# Os07g0586500 protein (Os07g0586500) in Oryza sativa [A0A0P0X882]

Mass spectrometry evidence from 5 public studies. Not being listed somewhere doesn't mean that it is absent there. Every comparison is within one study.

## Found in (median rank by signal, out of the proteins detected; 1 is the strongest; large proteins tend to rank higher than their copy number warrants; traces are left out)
* seedling	#990 of 4200 (1 study)
* leaf	#2000 of 7500 (3 studies, 1100 to 2600)
* shoot (Oryza sativa with Rhizoctonia solani)	#2000 of 4300 (1 study)
* shoot	#2300 of 4300 (1 study)
* seed	#3100 of 6000 (1 study)

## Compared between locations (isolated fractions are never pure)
* seed vs leaf, in Oryza sativa: 2× lower (n=3)